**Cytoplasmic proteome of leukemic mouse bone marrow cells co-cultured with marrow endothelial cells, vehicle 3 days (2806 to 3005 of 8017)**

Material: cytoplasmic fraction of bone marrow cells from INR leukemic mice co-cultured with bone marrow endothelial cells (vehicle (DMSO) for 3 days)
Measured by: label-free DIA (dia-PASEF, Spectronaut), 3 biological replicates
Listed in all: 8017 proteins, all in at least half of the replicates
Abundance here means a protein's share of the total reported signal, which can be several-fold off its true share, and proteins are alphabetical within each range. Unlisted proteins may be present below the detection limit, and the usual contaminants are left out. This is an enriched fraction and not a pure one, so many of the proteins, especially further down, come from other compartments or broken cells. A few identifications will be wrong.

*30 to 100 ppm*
Aamdc (Mth938 domain-containing protein): known location: cytoplasm; Abi3 (ABI gene family member 3): known location: cytoplasm; Abitram (Protein Abitram): known location: nucleus and cell projection; Acbd6 (Acyl-CoA-binding domain-containing protein 6): known location: cytoplasm and nucleus; Acot11 (Acyl-coenzyme A thioesterase 11): known location: mitochondrion and cytoplasm; Acot13 (Acyl-coenzyme A thioesterase 13): known location: cytoplasm and cytosol; Acot9 (Acyl-coenzyme A thioesterase 9, mitochondrial): known location: mitochondrion; Acp6 (Lysophosphatidic acid phosphatase type 6): known location: mitochondrion; Agap3 (Arf-GAP with GTPase, ANK repeat and PH domain-containing protein 3): known location: cytoplasm; Agfg1 (Arf-GAP domain and FG repeat-containing protein 1): known location: nucleus and cytoplasmic vesicle; Ak3 (GTP:AMP phosphotransferase AK3, mitochondrial): known location: mitochondrion; Ambra1 (Activating molecule in BECN1-regulated autophagy protein 1): known location: endoplasmic reticulum and cytoplasm; Araf (Serine/threonine-protein kinase A-Raf).
Arfgef2 (Brefeldin A-inhibited guanine nucleotide-exchange protein 2): known location: cytoplasm and membrane; Arhgap26 (Rho GTPase-activating protein 26): known location: cell junction and focal adhesion; Arhgap27 (Rho GTPase-activating protein 27): known location: cytoplasm and membrane; Arl11 (ADP-ribosylation factor-like protein 11); Armc6 (Armadillo repeat-containing protein 6); Atp2b4 (Plasma membrane calcium-transporting ATPase 4): known location: membrane and cell projection; Bag5 (BAG family molecular chaperone regulator 5); Becn1 (Beclin-1): known location: cytoplasm and Golgi; Brd2 (Bromodomain-containing protein 2): known location: nucleus and chromosome; Bub1b (Mitotic checkpoint serine/threonine-protein kinase BUB1 beta): known location: cytoplasm and nucleus; Cdc40 (Pre-mRNA-processing factor 17): known location: nucleus; Cdkn2aip (CDKN2A-interacting protein): known location: nucleus and nucleoplasm; Cdkn2d (Cyclin-dependent kinase 4 inhibitor D): known location: nucleus and cytoplasm.
Cenpe (Centromere-associated protein E): known location: cytoplasm and cytoskeleton; Chd7 (Chromodomain-helicase-DNA-binding protein 7): known location: nucleus; Ciao3 (Cytosolic iron-sulfur assembly component 3); Clec12a (C-type lectin domain family 12 member A): known location: cell membrane; Cln5 (Bis(monoacylglycero)phosphate synthase CLN5): known location: lysosome and membrane; Cnot11 (CCR4-NOT transcription complex subunit 11): known location: cytoplasm and nucleus; Cnot7 (CCR4-NOT transcription complex subunit 7): known location: nucleus and cytoplasm; Cog2 (Conserved oligomeric Golgi complex subunit 2): known location: Golgi; Cog8 (Conserved oligomeric Golgi complex subunit 8): known location: Golgi; Commd5 (COMM domain-containing protein 5): known location: nucleus and cytoplasm; Cox4i1 (Cytochrome c oxidase subunit 4 isoform 1, mitochondrial): known location: mitochondrion; Crnkl1 (Crooked neck-like protein 1): known location: nucleus; Csnk1d (Casein kinase I isoform delta): known location: cytoplasm and nucleus.
Ctsc (Dipeptidyl peptidase 1): known location: lysosome; Cutc (Copper homeostasis protein cutC homolog): known location: cytoplasm and nucleus; Cyria (CYFIP-related Rac1 interactor A): known location: membrane; Ddx18 (ATP-dependent RNA helicase DDX18): known location: nucleus and nucleolus; Ddx49 (Probable ATP-dependent RNA helicase DDX49): known location: nucleus and nucleolus; Dhps (Deoxyhypusine synthase); Dhx57 (Putative ATP-dependent RNA helicase DHX57); Dip2b (Disco-interacting protein 2 homolog B): known location: cell projection and dendrite; Dnajc21 (DnaJ homolog subfamily C member 21): known location: cytoplasm and nucleus; Dnajc24 (DnaJ homolog subfamily C member 24): known location: cytoplasm and cytoskeleton; Dph1 (2-(3-amino-3-carboxypropyl)histidine synthase subunit 1): known location: nucleus and cytoplasm; Dtx3l (E3 ubiquitin-protein ligase DTX3L): known location: cytoplasm and nucleus; Dym (Dymeclin): known location: cytoplasm and Golgi.
Elmo2 (Engulfment and cell motility protein 2): known location: cytoplasm and cytosol; Elp5 (Elongator complex protein 5): known location: nucleus and cytoplasm; Emg1 (Ribosomal RNA small subunit methyltransferase NEP1): known location: nucleus and nucleolus; Endod1 (Endonuclease domain-containing 1 protein): known location: secreted; Exoc1 (Exocyst complex component 1): known location: midbody and midbody ring; Exosc1 (Exosome complex component CSL4): known location: nucleus and nucleolus; Exosc10 (Exosome complex component 10): known location: cytoplasm and nucleus; Exosc3 (Exosome complex component RRP40): known location: cytoplasm and nucleus; F8a1 (40-kDa huntingtin-associated protein): known location: cytoplasm and nucleus; Faim (Fas apoptotic inhibitory molecule 1): known location: cytoplasm; Fbxo3 (F-box only protein 3): known location: nucleus; Fcho2 (F-BAR domain only protein 2): known location: membrane and clathrin-coated pit; Fgd3 (FYVE, RhoGEF and PH domain-containing protein 3): known location: cytoplasm and cytoskeleton.
Fhip2a (FHF complex subunit HOOK interacting protein 2A); Flad1 (FAD synthase): known location: cytoplasm; Gapdhs (Glyceraldehyde-3-phosphate dehydrogenase, testis-specific): known location: cytoplasm; Gbp2 (Guanylate-binding protein 2): known location: cytoplasmic vesicle membrane and Golgi; Gbp4 (Guanylate-binding protein 4): known location: Golgi and cytoplasm; Glmn (Glomulin); Gmeb2 (Glucocorticoid modulatory element-binding protein 2): known location: nucleus and cytoplasm; Gnl3 (Guanine nucleotide-binding protein-like 3): known location: nucleus and nucleolus; Golga3 (Golgin subfamily A member 3): known location: cytoplasm and Golgi; Golph3 (Golgi phosphoprotein 3): known location: Golgi and mitochondrion; Gripap1 (GRIP1-associated protein 1): known location: early endosome membrane and recycling endosome membrane; Grk6 (G protein-coupled receptor kinase 6): known location: membrane; Gtf2a1 (Transcription initiation factor IIA subunit 1): known location: nucleus.
Haus3 (HAUS augmin-like complex subunit 3): known location: cytoplasm and cytoskeleton; Hdac7 (Histone deacetylase 7): known location: nucleus and cytoplasm; Hpse (Heparanase): known location: lysosome and secreted; Hycc1 (Hyccin): known location: cytoplasm and cytosol; Iars2 (Isoleucine--tRNA ligase, mitochondrial): known location: mitochondrion; Inf2 (Inverted formin-2): known location: cytoplasm and perinuclear region; Iqsec1 (IQ motif and SEC7 domain-containing protein 1): known location: cytoplasm and nucleus; Irf2bp1 (Interferon regulatory factor 2-binding protein 1): known location: nucleus; Isy1 (Pre-mRNA-splicing factor ISY1 homolog): known location: nucleus; Itga5 (Integrin alpha-5): known location: cell membrane and cell junction; Jak1 (Tyrosine-protein kinase JAK1): known location: endomembrane system; Jmjd6 (Bifunctional arginine demethylase and lysyl-hydroxylase JMJD6): known location: nucleus and nucleoplasm; Kdm4a (Lysine-specific demethylase 4A): known location: nucleus.
Klhdc4 (Kelch domain-containing protein 4); Limd1 (LIM domain-containing protein 1): known location: cytoplasm and nucleus; Lrrc59 (Leucine-rich repeat-containing protein 59): known location: microsome membrane and endoplasmic reticulum; Map3k3 (Mitogen-activated protein kinase kinase kinase 3); Map4k4 (Mitogen-activated protein kinase kinase kinase kinase 4): known location: cytoplasm; Med30 (Mediator of RNA polymerase II transcription subunit 30): known location: nucleus; Mindy1 (Ubiquitin carboxyl-terminal hydrolase MINDY-1); Mindy3 (Ubiquitin carboxyl-terminal hydrolase MINDY-3): known location: nucleus; Mkln1 (Muskelin): known location: cytoplasm and cytosol; Mtco2 (Cytochrome c oxidase subunit 2): known location: mitochondrion; Mtm1 (Myotubularin): known location: cytoplasm and cell membrane; Mtmr12 (Myotubularin-related protein 12): known location: cytoplasm and sarcoplasmic reticulum; Naa35 (N-alpha-acetyltransferase 35, NatC auxiliary subunit): known location: cytoplasm.
Napsa (Napsin-A): known location: secreted; Ncbp2 (Nuclear cap-binding protein subunit 2): known location: nucleus and cytoplasm; Nckap1 (Nck-associated protein 1): known location: cell membrane and cell projection; Nde1 (Nuclear distribution protein nudE homolog 1): known location: cytoplasm and cytoskeleton; Nfu1 (NFU1 iron-sulfur cluster scaffold homolog, mitochondrial): known location: mitochondrion and cytoplasm; Nisch (Nischarin): known location: cell membrane and cytoplasm; Nmt2 (Glycylpeptide N-tetradecanoyltransferase 2): known location: cytoplasm and membrane; Nrf1 (Nuclear respiratory factor 1): known location: nucleus; Nsmaf (Protein FAN); Nsun6 (tRNA (cytosine(72)-C(5))-methyltransferase NSUN6): known location: cytoplasm; Nsun7 (Putative methyltransferase NSUN7); Nucb2 (Nucleobindin-2): known location: cytoplasm and perikaryon; Osbpl2 (Oxysterol-binding protein-related protein 2): known location: cytoplasm and cytosol.
Osbpl8 (Oxysterol-binding protein-related protein 8): known location: endoplasmic reticulum and nucleus; Otulin (Ubiquitin thioesterase otulin): known location: cytoplasm; Paip1 (Polyadenylate-binding protein-interacting protein 1): known location: cytoplasm; Paip2 (Polyadenylate-binding protein-interacting protein 2): known location: cytoplasm; Pan2 (PAN2-PAN3 deadenylation complex catalytic subunit Pan2): known location: cytoplasm and p-body; Pank1 (Pantothenate kinase 1): known location: nucleus and nucleolus; Parn (Poly(A)-specific ribonuclease PARN): known location: nucleus and cytoplasm; Parp4 (Protein mono-ADP-ribosyltransferase PARP4): known location: cytoplasm and nucleus; Pde2a (cGMP-dependent 3',5'-cyclic phosphodiesterase): known location: cytoplasm and mitochondrion; Pdha1 (Pyruvate dehydrogenase E1 component subunit alpha, somatic form, mitochondrial): known location: mitochondrion; Pdlim7 (PDZ and LIM domain protein 7): known location: cytoplasm and cytoskeleton; Pex19 (Peroxisomal biogenesis factor 19): known location: cytoplasm and peroxisome; Pgghg (Protein-glucosylgalactosylhydroxylysine glucosidase).
Pi4ka (Phosphatidylinositol 4-kinase alpha): known location: cytoplasm and cell membrane; Plcl2 (Inactive phospholipase C-like protein 2): known location: cytoplasm; Pmpca (Mitochondrial-processing peptidase subunit alpha): known location: mitochondrion; Pmpcb (Mitochondrial-processing peptidase subunit beta): known location: mitochondrion; Polr2g (DNA-directed RNA polymerase II subunit RPB7): known location: nucleus; Prkab1 (5'-AMP-activated protein kinase subunit beta-1); Prkrip1 (PRKR-interacting protein 1): known location: nucleus and nucleolus; Prp4k (Serine/threonine-protein kinase PRP4 homolog): known location: nucleus and chromosome; Prune2 (Protein prune homolog 2): known location: cytoplasm; Pxk (PX domain-containing protein kinase-like protein): known location: cytoplasm and cell membrane; Q6PIU9 (Uncharacterized protein FLJ45252 homolog); Q8WUR0 (Protein C19orf12 homolog): known location: mitochondrion and endoplasmic reticulum; Q91V76 (Ester hydrolase C11orf54 homolog): known location: nucleus and cytoplasm.
Rab31 (Ras-related protein Rab-31): known location: early endosome and Golgi; Rab35 (Ras-related protein Rab-35): known location: cell membrane and membrane; Rabggtb (Geranylgeranyl transferase type-2 subunit beta); Raf1 (RAF proto-oncogene serine/threonine-protein kinase): known location: cytoplasm and cell membrane; Ranbp2 (E3 SUMO-protein ligase RanBP2): known location: nucleus and nuclear pore complex; Rasal3 (RAS protein activator like-3): known location: cytoplasm and cell cortex; Riok2 (Serine/threonine-protein kinase RIO2): known location: cytoplasm; Ripor2 (Rho family-interacting cell polarization regulator 2): known location: cytoplasm and cytoskeleton; Rnf123 (E3 ubiquitin-protein ligase RNF123): known location: cytoplasm; Rnf126 (E3 ubiquitin-protein ligase RNF126): known location: cytoplasm and nucleus; Rnf25 (E3 ubiquitin-protein ligase RNF25): known location: cytoplasm; Rngtt (mRNA-capping enzyme): known location: nucleus; Rrp1 (Ribosomal RNA processing protein 1 homolog A): known location: nucleus and nucleolus.
Runx3 (Runt-related transcription factor 3): known location: nucleus and cytoplasm; Sacm1l (Phosphatidylinositol-3-phosphatase SAC1): known location: endoplasmic reticulum and Golgi; Scrib (Protein scribble homolog): known location: cell membrane and cell junction; Sdad1 (Protein SDA1 homolog): known location: nucleus and nucleolus; Sdha (Succinate dehydrogenase [ubiquinone] flavoprotein subunit, mitochondrial): known location: mitochondrion; Sdhb (Succinate dehydrogenase [ubiquinone] iron-sulfur subunit, mitochondrial): known location: mitochondrion; Senp3 (Sentrin-specific protease 3): known location: nucleus and nucleolus; Shoc2 (Leucine-rich repeat protein SHOC-2): known location: cytoplasm and nucleus; Slain2 (SLAIN motif-containing protein 2): known location: cytoplasm and cytoskeleton; Slc16a1 (Monocarboxylate transporter 1): known location: cell membrane and basolateral cell membrane; Slc7a5 (Large neutral amino acids transporter small subunit 1): known location: apical cell membrane and cell membrane; Slx9 (Ribosome biogenesis protein SLX9 homolog): known location: nucleus and nucleolus; Smchd1 (Structural maintenance of chromosomes flexible hinge domain-containing protein 1): known location: chromosome.
Smg8 (Nonsense-mediated mRNA decay factor SMG8); Snx17 (Sorting nexin-17): known location: cytoplasm and early endosome; Spats2 (Spermatogenesis-associated serine-rich protein 2): known location: cytoplasm; Spin1 (Spindlin-1): known location: nucleus and cytoplasm; Stam (Signal transducing adapter molecule 1): known location: cytoplasm and early endosome membrane; Stn1 (CST complex subunit STN1): known location: nucleus and chromosome; Syap1 (Synapse-associated protein 1): known location: cytoplasm and perinuclear region; Tacc1 (Transforming acidic coiled-coil-containing protein 1): known location: cytoplasm and nucleus; Tfip11 (Tuftelin-interacting protein 11): known location: cytoplasm and nucleus; Tgfbrap1 (Transforming growth factor-beta receptor-associated protein 1): known location: cytoplasm and early endosome; Thy1 (Thy-1 membrane glycoprotein): known location: cell membrane; Tjp1 (Tight junction protein 1): known location: cell membrane and cell junction; Tmem167a (Protein kish-A): known location: Golgi.
Tnrc6b (Trinucleotide repeat-containing gene 6B protein): known location: cytoplasm and p-body; Trappc2 (Trafficking protein particle complex subunit 2): known location: cytoplasm and perinuclear region; Trmt1l (tRNA (guanine(27)-N(2))-dimethyltransferase): known location: nucleus and nucleolus; Tti1 (TELO2-interacting protein 1 homolog): known location: cytoplasm; Tut4 (Terminal uridylyltransferase 4): known location: nucleus and cytoplasm; Txnl4a (Thioredoxin-like protein 4A): known location: nucleus; Ube2s (Ubiquitin-conjugating enzyme E2 S); Ubl5 (Ubiquitin-like protein 5): known location: cytoplasm and nucleus; Uckl1 (Uridine-cytidine kinase-like 1): known location: cytoplasm and nucleus; Uevld (Ubiquitin-conjugating enzyme E2 variant 3); Vipas39 (Spermatogenesis-defective protein 39 homolog): known location: cytoplasm and cytoplasmic vesicle; Vps39 (Vam6/Vps39-like protein): known location: cytoplasm and lysosome; Washc2 (WASH complex subunit 2): known location: early endosome membrane and cell membrane.
Wdr11 (WD repeat-containing protein 11): known location: cytoplasm and cytoskeleton; Wdr33 (pre-mRNA 3' end processing protein WDR33): known location: nucleus; Xab2 (Pre-mRNA-splicing factor SYF1): known location: nucleus; Zer1 (Protein zer-1 homolog); Znf511 (Zinc finger protein 511): known location: nucleus.